## Metabolites detected in human breast cancer cell lines

Breast cancer cell lines from the Cancer Cell Line Encyclopedia, spanning hormone receptor-positive, HER2-amplified and triple-negative subtypes, were cultured untreated and analysed by LC-MS. Separate methods captured polar metabolites and lipids.

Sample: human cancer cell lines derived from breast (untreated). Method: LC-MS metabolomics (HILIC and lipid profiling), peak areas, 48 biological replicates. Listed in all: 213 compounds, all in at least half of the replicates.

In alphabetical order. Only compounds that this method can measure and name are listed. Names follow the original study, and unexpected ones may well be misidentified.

* 1-Methylnicotinamide
* 2'-Deoxyadenosine
* 2'-Deoxycytidine
* 2-Aminoadipic acid
* 2-Hydroxybutyric acid
* 2-Hydroxyglutaric acid
* 2-Oxoglutaric acid
* 3-Methyladipic acid or Pimelic acid
* 3-Phosphoglyceric acid
* 4-Pyridoxic acid
* 5-Hydroxyindoleacetic acid
* 6-Phosphogluconic acid
* Acetylcholine
* Acetylglycine
* Aconitic acid
* Adenine
* Adenosine
* Adipic acid
* Alanine
* Allantoin
* AMP
* Anserine
* Anthranilic acid
* Arginine
* Asparagine
* Aspartic acid
* beta-Alanine
* Betaine
* Butyrylcarnitine or Isobutyrylcarnitine
* cAMP
* CAR 12:0
* CAR 14:0
* CAR 16:0
* CAR 18:0
* CAR 18:1
* CAR 20:4
* CAR 2:0
* CAR 3:0
* CAR 3:0;DC
* CAR 6:0
* Carnitine
* Carnosine
* CE 14:0
* CE 16:0
* CE 16:1
* CE 18:0
* CE 18:1
* CE 18:2
* CE 18:3
* CE 20:3
* CE 20:4
* CE 20:5
* CE 22:6
* Choline
* Citric acid
* Citrulline
* CMP
* Creatine
* Creatinine
* Cystathionine
* Cytidine
* dCMP
* DG 34:1
* DG 34:2
* DG 36:1
* DG 36:2
* Dihydroxyacetone phosphate or Glyceraldehyde 3-phosphate
* Dimethylglycine
* Erythrose 4-phosphate
* Fumaric acid or Maleic acid or 2-Oxoisovaleric acid
* GABA
* Gamma-butyrobetaine
* Glucuronic acid
* Glutamic acid
* Glutamine
* Glutathione
* Glutathione disulfide
* Glycerol 3-phosphate
* Glycerophosphocholine
* Glycine
* GMP
* Guanosine
* Heptanoylcarnitine
* Hexose
* Hexose phosphate
* Histidine
* Homocysteine
* Hydroxyproline
* Hypoxanthine
* Inosine
* Inositol
* Isocitric acid
* Isoleucine
* Kynurenic acid
* Kynurenine
* Lactic acid
* Leucine
* LPC 14:0
* LPC 16:0
* LPC 16:1
* LPC 18:0
* LPC 18:1
* LPC 18:2
* LPC 20:3
* LPC 20:4
* LPC 22:6
* LPE 16:0
* LPE 18:0
* LPE 18:1
* LPE 20:4
* LPE 22:6
* Lysine
* Malic acid
* Malondialdehyde
* Methionine
* Methionine sulfoxide
* N-Carbamoyl-beta-alanine
* NAD+
* NADP+
* Nicotinamide
* NMMA
* Ornithine
* Oxalic acid
* Pantothenic acid
* PC 32:0
* PC 32:1
* PC 32:2
* PC 34:1
* PC 34:2
* PC 34:3
* PC 34:4
* PC 36:1
* PC 36:2
* PC 36:3
* PC 36:4
* PC 38:2
* PC 38:4
* PC 38:5
* PC 38:6
* PC 40:6
* Phenylalanine
* Phosphocreatine
* Phosphoenolpyruvic acid
* Proline
* Putrescine
* Pyroglutamic acid
* Ribose 5-phosphate or Ribulose 5-phosphate
* S-Adenosylhomocysteine
* Sarcosine
* Serine
* Serotonin
* SM 34:1;O2
* SM 34:2;O2
* SM 40:1;O2
* SM with a 14:0 acyl chain
* SM with a 18:0 acyl chain
* SM with a 18:1 acyl chain
* SM with a 18:2 acyl chain
* SM with a 22:1 acyl chain
* SM with a 24:0 acyl chain
* SM with a 24:1 acyl chain
* Sorbitol
* Succinic acid or Methylmalonic acid
* Symmetric dimethylarginine or Asymmetric dimethylarginine
* Taurine
* TG 46:0
* TG 46:1
* TG 46:2
* TG 48:0
* TG 48:1
* TG 48:2
* TG 48:3
* TG 50:0
* TG 50:1
* TG 50:2
* TG 50:3
* TG 52:1
* TG 52:2
* TG 52:3
* TG 52:4
* TG 52:5
* TG 54:1
* TG 54:2
* TG 54:3
* TG 54:4
* TG 54:5
* TG 54:6
* TG 54:7
* TG 56:2
* TG 56:3
* TG 56:4
* TG 56:5
* TG 56:6
* TG 56:7
* TG 56:8
* TG 58:6
* TG 58:7
* TG 58:8
* Thiamine
* Threonine
* Thymidine
* Thymine
* Tryptophan
* Tyrosine
* UDP-galactose or UDP-glucose
* UMP
* Uracil
* Uric acid
* Uridine
* Valerylcarnitine or Isovalerylcarnitine or 2-Methylbutyroylcarnitine
* Valine
* Xanthine
* Xanthosine

The panel covers glycolysis, the pentose phosphate pathway, the citric acid cycle, one-carbon and methionine metabolism, and glutathione, together with phosphatidylcholines, lysophospholipids, sphingomyelins and triacylglycerols. The pooled lines differ widely by subtype, so this describes breast cancer lines as a class. It is a detection list, not an abundance ranking.